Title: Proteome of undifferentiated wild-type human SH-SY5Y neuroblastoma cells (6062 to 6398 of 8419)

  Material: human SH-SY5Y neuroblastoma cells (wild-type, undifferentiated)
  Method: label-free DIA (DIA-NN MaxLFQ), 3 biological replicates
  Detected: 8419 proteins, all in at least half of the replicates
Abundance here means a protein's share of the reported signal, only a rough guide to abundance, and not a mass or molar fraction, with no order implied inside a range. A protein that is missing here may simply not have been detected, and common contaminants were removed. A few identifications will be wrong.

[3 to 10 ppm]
ABHD17B (Alpha/beta hydrolase domain-containing protein 17B); ABL1 (Tyrosine-protein kinase ABL1); ACE (Angiotensin-converting enzyme); ADAM12 (Disintegrin and metalloproteinase domain-containing protein 12); AFTPH (Aftiphilin); AJUBA (LIM domain-containing protein ajuba); AK4 (Adenylate kinase 4, mitochondrial); ALG13 (UDP-N-acetylglucosamine transferase subunit ALG13); ANKRD34A (Ankyrin repeat domain-containing protein 34A); ANKS3 (Ankyrin repeat and SAM domain-containing protein 3); APBA3 (Amyloid-beta A4 precursor protein-binding family A member 3); APEX2 (DNA-(apurinic or apyrimidinic site) endonuclease 2); APOBEC3C (DNA dC->dU-editing enzyme APOBEC-3C); ARG2 (Arginase-2, mitochondrial); ARHGAP39 (Rho GTPase-activating protein 39); ARHGEF6 (Rho guanine nucleotide exchange factor 6); ASAP3 (Arf-GAP with SH3 domain, ANK repeat and PH domain-containing protein 3); ASB9 (Ankyrin repeat and SOCS box protein 9).
ASRGL1 (Isoaspartyl peptidase/L-asparaginase); ATP8B1 (Phospholipid-transporting ATPase IC); ATP9A (Probable phospholipid-transporting ATPase IIA); ATXN7L3 (Ataxin-7-like protein 3); B4GALT4 (Beta-1,4-galactosyltransferase 4); BAG1 (BAG family molecular chaperone regulator 1); BAIAP2L1 (BAR/IMD domain-containing adapter protein 2-like 1); BBS1 (BBSome complex member BBS1); BBS9 (Protein PTHB1); BCL2L12 (Bcl-2-like protein 12); BCORL1 (BCL-6 corepressor-like protein 1); BLOC1S4 (Biogenesis of lysosome-related organelles complex 1 subunit 4); BLOC1S6 (Biogenesis of lysosome-related organelles complex 1 subunit 6); BLTP3B (Bridge-like lipid transfer protein family member 3B); BRF1 (Transcription factor IIIB 90 kDa subunit); C18orf21 (UPF0711 protein C18orf21); C19orf53 (Leydig cell tumor 10 kDa protein homolog); C3 (Complement C3).
C6orf47 (Uncharacterized protein C6orf47); CALCOCO2 (Calcium-binding and coiled-coil domain-containing protein 2); CBARP (Voltage-dependent calcium channel beta subunit-associated regulatory protein); CCDC106 (Coiled-coil domain-containing protein 106); CCDC71 (Coiled-coil domain-containing protein 71); CCDC77 (Coiled-coil domain-containing protein 77); CCDC85B (Coiled-coil domain-containing protein 85B); CCDC97 (Coiled-coil domain-containing protein 97); CCDC9B (Coiled-coil domain-containing protein 9B); CCND1 (G1/S-specific cyclin-D1); CCNL1 (Cyclin-L1); CD177 (CD177 antigen); CDC6 (Cell division control protein 6 homolog); CDCA7L (Cell division cycle-associated 7-like protein); CENPM (Centromere protein M); CEP120 (Centrosomal protein of 120 kDa); CES2 (Cocaine esterase); CFAP410 (Cilia- and flagella-associated protein 410).
CHCHD6 (MICOS complex subunit MIC25); CHTF8 (Chromosome transmission fidelity protein 8 homolog); CIAO3 (Cytosolic iron-sulfur assembly component 3); CLEC16A (Protein CLEC16A); CLN3 (Battenin); CLUAP1 (Clusterin-associated protein 1); CLYBL (Citramalyl-CoA lyase, mitochondrial); CMTR2 (Cap-specific mRNA (nucleoside-2'-O-)-methyltransferase 2); COL11A1 (Collagen alpha-1(XI) chain); COMMD10 (COMM domain-containing protein 10); COMMD5 (COMM domain-containing protein 5); COX7A2L (Cytochrome c oxidase subunit 7A2-like, mitochondrial); CRABP1 (Cellular retinoic acid-binding protein 1); CTDSP1 (Carboxy-terminal domain RNA polymerase II polypeptide A small phosphatase 1); CTNNAL1 (Alpha-catulin); CWC25 (Pre-mRNA-splicing factor CWC25 homolog); CXXC5 (CXXC-type zinc finger protein 5); CYB561 (Transmembrane ascorbate-dependent reductase CYB561).
CYGB (Cytoglobin); CYLD (Ubiquitin carboxyl-terminal hydrolase CYLD); CYP2U1 (Cytochrome P450 2U1); DAAM1 (Disheveled-associated activator of morphogenesis 1); DBH (Dopamine beta-hydroxylase); DENND1A (DENN domain-containing protein 1A); DGKH (Diacylglycerol kinase eta); DHX32 (Putative pre-mRNA-splicing factor ATP-dependent RNA helicase DHX32); DPH1 (2-(3-amino-3-carboxypropyl)histidine synthase subunit 1); DPY19L3 (Protein C-mannosyl-transferase DPY19L3); EAF1 (ELL-associated factor 1); EEF1AKMT2 (EEF1A lysine methyltransferase 2); EPHX2 (Bifunctional epoxide hydrolase 2); ERICH1 (Glutamate-rich protein 1); ERVK3-1 (Endogenous retrovirus group K3 member 1); EXTL3 (Exostosin-like 3); FAIM (Fas apoptotic inhibitory molecule 1); FAM107B (Protein FAM107B).
FAM171A2 (Protein FAM171A2); FAR2 (Fatty acyl-CoA reductase 2); FBH1 (F-box DNA helicase 1); FBXL15 (F-box/LRR-repeat protein 15); FBXL17 (F-box/LRR-repeat protein 17); FBXL6 (F-box/LRR-repeat protein 6); FBXO3 (F-box only protein 3); FGD4 (FYVE, RhoGEF and PH domain-containing protein 4); FLCN (Folliculin); FNIP1 (Folliculin-interacting protein 1); FUT8 (Alpha-(1,6)-fucosyltransferase); GABPB1 (GA-binding protein subunit beta-1); GALC (Galactocerebrosidase); GALNS (N-acetylgalactosamine-6-sulfatase); GAS2L1 (GAS2-like protein 1); GATA3 (Trans-acting T-cell-specific transcription factor GATA-3); GATAD1 (GATA zinc finger domain-containing protein 1); GCA (Grancalcin).
GDPD1 (Lysophospholipase D GDPD1); GLDC (Glycine dehydrogenase (decarboxylating), mitochondrial); GMEB1 (Glucocorticoid modulatory element-binding protein 1); GNG5 (Guanine nucleotide-binding protein G(I)/G(S)/G(O) subunit gamma-5); GORASP2 (Golgi reassembly-stacking protein 2); GRAMD4 (GRAM domain-containing protein 4); HDAC9 (Histone deacetylase 9); HDDC2 (5'-deoxynucleotidase HDDC2); HIKESHI (Protein Hikeshi); HLA-E (HLA class I histocompatibility antigen, alpha chain E); HOMER2 (Homer protein homolog 2); HPCAL1 (Hippocalcin-like protein 1); HPS3 (BLOC-2 complex member HPS3); IFI35 (Interferon-induced 35 kDa protein); IFT122 (Intraflagellar transport protein 122 homolog); IFT140 (Intraflagellar transport protein 140 homolog); IFT70A (Intraflagellar transport protein 70A); IGF2BP1 (Insulin-like growth factor 2 mRNA-binding protein 1).
IRF2 (Interferon regulatory factor 2); JMY (Junction-mediating and -regulatory protein); JUNB (Transcription factor JunB); KALRN (Kalirin); KANSL1 (KAT8 regulatory NSL complex subunit 1); KANSL2 (KAT8 regulatory NSL complex subunit 2); KCNAB1 (Voltage-gated potassium channel subunit beta-1); KCTD2 (BTB/POZ domain-containing protein KCTD2); KDM2B (Lysine-specific demethylase 2B); KIAA1549 (UPF0606 protein KIAA1549); KIF1B (Kinesin-like protein KIF1B); KLHDC2 (Kelch domain-containing protein 2); KLHL18 (Kelch-like protein 18); KMT2B (Histone-lysine N-methyltransferase 2B); KNSTRN (Small kinetochore-associated protein); LCP1 (Plastin-2); LIMCH1 (LIM and calponin homology domains-containing protein 1); LIMS2 (LIM and senescent cell antigen-like-containing domain protein 2).
LRRC20 (Leucine-rich repeat-containing protein 20); LRRC58 (Leucine-rich repeat-containing protein 58); LSM3 (U6 snRNA-associated Sm-like protein LSm3); LUM (Lumican); MAD2L2 (Mitotic spindle assembly checkpoint protein MAD2B); MAFF (Transcription factor MafF); MANBAL (Protein MANBAL); MANEA (Glycoprotein endo-alpha-1,2-mannosidase); MAPKAP1 (Target of rapamycin complex 2 subunit MAPKAP1); MCL1 (Induced myeloid leukemia cell differentiation protein Mcl-1); MCOLN1 (Mucolipin-1); MCRS1 (Microspherule protein 1); MELK (Maternal embryonic leucine zipper kinase); MET (Hepatocyte growth factor receptor); METTL26 (Methyltransferase-like 26); MFSD4B (Sodium-dependent glucose transporter 1); MGAT5 (Alpha-1,6-mannosylglycoprotein 6-beta-N-acetylglucosaminyltransferase A); MGMT (Methylated-DNA--protein-cysteine methyltransferase).
MICALL1 (MICAL-like protein 1); MLLT10 (Protein AF-10); MLXIP (MLX-interacting protein); MLYCD (Malonyl-CoA decarboxylase, mitochondrial); MRM2 (rRNA methyltransferase 2, mitochondrial); MROH1 (Maestro heat-like repeat-containing protein family member 1); MRPL49 (Large ribosomal subunit protein mL49); MTFMT (Methionyl-tRNA formyltransferase, mitochondrial); MTG2 (Mitochondrial ribosome-associated GTPase 2); MTHFS (5-formyltetrahydrofolate cyclo-ligase); MTMR10 (Myotubularin-related protein 10); MTMR12 (Myotubularin-related protein 12); MVB12B (Multivesicular body subunit 12B); MYL9 (Myosin regulatory light polypeptide 9); N4BP1 (NEDD4-binding protein 1); N4BP2 (NEDD4-binding protein 2); NAA20 (N-alpha-acetyltransferase 20); NAGPA (N-acetylglucosamine-1-phosphodiester alpha-N-acetylglucosaminidase).
NAV3 (Neuron navigator 3); NCOA2 (Nuclear receptor coactivator 2); NDEL1 (Nuclear distribution protein nudE-like 1); NDRG2 (Protein NDRG2); NDUFAF5 (Arginine-hydroxylase NDUFAF5, mitochondrial); NHSL3 (NHS-like protein 3); NOCT (Nocturnin); NOL3 (Nucleolar protein 3); NOMO1 (BOS complex subunit NOMO1); NPHP3 (Nephrocystin-3); NPRL3 (GATOR1 complex protein NPRL3); NRBP2 (Nuclear receptor-binding protein 2); ODC1 (Ornithine decarboxylase); OSCP1 (Protein OSCP1); PACS2 (Phosphofurin acidic cluster sorting protein 2); PAFAH2 (Platelet-activating factor acetylhydrolase 2, cytoplasmic); PAPOLG (Poly(A) polymerase gamma); PARD6G (Partitioning defective 6 homolog gamma).
PDE1C (Dual specificity calcium/calmodulin-dependent 3',5'-cyclic nucleotide phosphodiesterase 1C); PDE4D (3',5'-cyclic-AMP phosphodiesterase 4D); PDK2 ([Pyruvate dehydrogenase (acetyl-transferring)] kinase isozyme 2, mitochondrial); PDK3 ([Pyruvate dehydrogenase (acetyl-transferring)] kinase isozyme 3, mitochondrial); PDZD8 (PDZ domain-containing protein 8); PGAP4 (GPI-N-acetylgalactosamine transferase PGAP4); PHF13 (PHD finger protein 13); PHKG2 (Phosphorylase b kinase gamma catalytic chain, liver/testis isoform); PHLDA1 (Pleckstrin homology-like domain family A member 1); PIH1D1 (PIH1 domain-containing protein 1); PIK3CB (Phosphatidylinositol 4,5-bisphosphate 3-kinase catalytic subunit beta isoform); PLCD3 (1-phosphatidylinositol 4,5-bisphosphate phosphodiesterase delta-3); PLD2 (Phospholipase D2); PLEKHA6 (Pleckstrin homology domain-containing family A member 6); PLEKHG2 (Pleckstrin homology domain-containing family G member 2); PLEKHG4 (Puratrophin-1); PLTP (Phospholipid transfer protein); PNPLA4 (Patatin-like phospholipase domain-containing protein 4).
POC1A (POC1 centriolar protein homolog A); POLR3G (DNA-directed RNA polymerase III subunit RPC7); POP7 (Ribonuclease P protein subunit p20); PPIL3 (Peptidyl-prolyl cis-trans isomerase-like 3); PPP1R13B (Apoptosis-stimulating of p53 protein 1); PPP1R16A (Protein phosphatase 1 regulatory subunit 16A); PPP2R2D (Serine/threonine-protein phosphatase 2A 55 kDa regulatory subunit B delta isoform); PPT2 (Lysosomal thioesterase PPT2); PRRX1 (Paired mesoderm homeobox protein 1); PSEN1 (Presenilin-1); PSMB10 (Proteasome subunit beta type-10); RAB30 (Ras-related protein Rab-30); RAB3IP (Rab-3A-interacting protein); RAVER2 (Ribonucleoprotein PTB-binding 2); RFX3 (Transcription factor RFX3); RHBDF2 (Inactive rhomboid protein 2); RHOF (Rho-related GTP-binding protein RhoF); RIT1 (GTP-binding protein Rit1).
RMI1 (RecQ-mediated genome instability protein 1); RMI2 (RecQ-mediated genome instability protein 2); RSRC1 (Serine/Arginine-related protein 53); SAMD9L (Sterile alpha motif domain-containing protein 9-like); SCAMP5 (Secretory carrier-associated membrane protein 5); SDHC (Succinate dehydrogenase cytochrome b560 subunit, mitochondrial); SEC11C (Signal peptidase complex catalytic subunit SEC11C); SEC14L2 (SEC14-like protein 2); SEC61A2 (Protein transport protein Sec61 subunit alpha isoform 2); SEMA4C (Semaphorin-4C); SF3B5 (Splicing factor 3B subunit 5); SH3D19 (SH3 domain-containing protein 19); SIRT6 (NAD-dependent protein deacylase sirtuin-6); SKA1 (SKA complex subunit 1); SLC12A6 (Solute carrier family 12 member 6); SLC20A2 (Sodium-dependent phosphate transporter 2); SLC25A14 (Brain mitochondrial carrier protein 1); SLC25A17 (Peroxisomal membrane protein PMP34).
SLC27A3 (Long-chain fatty acid transport protein 3); SLC35B1 (Solute carrier family 35 member B1); SLC35B4 (Nucleotide sugar transporter SLC35B4); SLC7A11 (Cystine/glutamate transporter); SLC7A6OS (Probable RNA polymerase II nuclear localization protein SLC7A6OS); SLC9A6 (Sodium/hydrogen exchanger 6); SMIM8 (Small integral membrane protein 8); SMO (Protein smoothened); SMYD2 (N-lysine methyltransferase SMYD2); SNX19 (Sorting nexin-19); SNX30 (Sorting nexin-30); SPAG1 (Sperm-associated antigen 1); SPATA2 (Spermatogenesis-associated protein 2); SPIRE1 (Protein spire homolog 1); SQLE (Squalene monooxygenase); SRF (Serum response factor); SSC5D (Soluble scavenger receptor cysteine-rich domain-containing protein SSC5D); SSH2 (Protein phosphatase Slingshot homolog 2).
ST3GAL2 (CMP-N-acetylneuraminate-beta-galactosamide-alpha-2,3-sialyltransferase 2); ST6GALNAC3 (Alpha-N-acetylgalactosaminide alpha-2,6-sialyltransferase 3); STK32C (Serine/threonine-protein kinase 32C); STYX (Serine/threonine/tyrosine-interacting protein); SUCO (SUN domain-containing ossification factor); SUGCT (Succinyl-CoA:glutarate CoA-transferase); SYNC (Syncoilin); TACC2 (Transforming acidic coiled-coil-containing protein 2); TADA1 (Transcriptional adapter 1); TBC1D16 (TBC1 domain family member 16); TERF1 (Telomeric repeat-binding factor 1); THBS2 (Thrombospondin-2); TIFA (TRAF-interacting protein with FHA domain-containing protein A); TLR2 (Toll-like receptor 2); TMEM101 (Transmembrane protein 101); TMEM129 (E3 ubiquitin-protein ligase TM129); TMEM50B (Transmembrane protein 50B); TNFAIP1 (BTB/POZ domain-containing adapter for CUL3-mediated RhoA degradation protein 2).
TNIP1 (TNFAIP3-interacting protein 1); TNK1 (Non-receptor tyrosine-protein kinase TNK1); TONSL (Tonsoku-like protein); TRIM13 (E3 ubiquitin-protein ligase TRIM13); TRIM16 (Tripartite motif-containing protein 16); TSC1 (Hamartin); TTC17 (Tetratricopeptide repeat protein 17); TTLL1 (Polyglutamylase complex subunit TTLL1); TULP3 (Tubby-related protein 3); TUT7 (Terminal uridylyltransferase 7); UBE2F (NEDD8-conjugating enzyme UBE2F); UBE3B (Ubiquitin-protein ligase E3B); UBN1 (Ubinuclein-1); UNC93B1 (Protein unc-93 homolog B1); UPRT (Uracil phosphoribosyltransferase homolog); USP38 (Ubiquitin carboxyl-terminal hydrolase 38); USP6NL (USP6 N-terminal-like protein); UXS1 (UDP-glucuronic acid decarboxylase 1).
VANGL2 (Vang-like protein 2); VEZT (Vezatin); VLDLR (Very low-density lipoprotein receptor); VMA22 (Vacuolar ATPase assembly protein VMA22); VPS37B (Vacuolar protein sorting-associated protein 37B); WDR19 (WD repeat-containing protein 19); WDR59 (GATOR2 complex protein WDR59); WDR7 (WD repeat-containing protein 7); WIPI1 (WD repeat domain phosphoinositide-interacting protein 1); WNK4 (Serine/threonine-protein kinase WNK4); WWP2 (NEDD4-like E3 ubiquitin-protein ligase WWP2); YAF2 (YY1-associated factor 2); YBEY (Endoribonuclease YbeY); YEATS2 (YEATS domain-containing protein 2); YIPF1 (Protein YIPF1); ZBED1 (E3 SUMO-protein ligase ZBED1); ZBTB11 (Zinc finger and BTB domain-containing protein 11); ZBTB21 (Zinc finger and BTB domain-containing protein 21).
ZBTB40 (Zinc finger and BTB domain-containing protein 40); ZBTB44 (Zinc finger and BTB domain-containing protein 44); ZCCHC4 (rRNA N(6)-adenosine-methyltransferase ZCCHC4); ZDBF2 (DBF4-type zinc finger-containing protein 2); ZDHHC21 (Palmitoyltransferase ZDHHC21); ZDHHC3 (Palmitoyltransferase ZDHHC3); ZEB2 (Zinc finger E-box-binding homeobox 2); ZFP37 (Zinc finger protein 37 homolog); ZKSCAN4 (Zinc finger protein with KRAB and SCAN domains 4); ZKSCAN8 (Zinc finger protein with KRAB and SCAN domains 8); ZNF618 (Zinc finger protein 618); ZNF787 (Zinc finger protein 787); ZSCAN25 (Zinc finger and SCAN domain-containing protein 25).